NCU06678, 5'-3' exoribonuclease 1 in Neurospora crassa [Q7S7J5]

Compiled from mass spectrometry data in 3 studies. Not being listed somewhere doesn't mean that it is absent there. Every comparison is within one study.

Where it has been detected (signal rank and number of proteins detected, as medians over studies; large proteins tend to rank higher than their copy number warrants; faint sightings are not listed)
• mycelium; no. 180 of 3600 (1 study)
• conidia; no. 320 of 3600 (1 study)
• cultured cells; no. 620 of 3200 (2 studies, 480 to 750)